== CAR DC5:0;3Me ==

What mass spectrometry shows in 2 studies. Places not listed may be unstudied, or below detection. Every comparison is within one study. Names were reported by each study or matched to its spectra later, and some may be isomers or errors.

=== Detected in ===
* melanoma xenograft tumor (Homo sapiens with Mus musculus); 1 study
* blood plasma (Homo sapiens); 1 study
* blood plasma (Mus musculus); 1 study

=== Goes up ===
* long-chain triglyceride ketogenic diet vs control diet — plasma of mice bearing A375 human melanoma xenografts — 1.6x (n=11)
* LCT-MCT ketogenic diet vs control diet — plasma of mice bearing A375 human melanoma xenografts — 2.1x (n=10)
* long-chain triglyceride ketogenic diet vs control diet — plasma of mice bearing WM3000 human melanoma xenografts — 1.9x (n=12)
* LCT-MCT ketogenic diet vs control diet — plasma of mice bearing WM3000 human melanoma xenografts — 3.5x (n=12); this study has 4 more such comparisons
* long-chain triglyceride ketogenic diet vs control diet — A375 human melanoma xenograft tumors in mice — 1.6x (n=12)
* LCT-MCT ketogenic diet vs control diet — A375 human melanoma xenograft tumors in mice — 1.7x (n=10)
* long-chain triglyceride ketogenic diet vs control diet — WM3000 human melanoma xenograft tumors in mice — 1.6x (n=12)
* LCT-MCT ketogenic diet vs control diet — WM3000 human melanoma xenograft tumors in mice — 2.5x (n=12); this study has 2 more such comparisons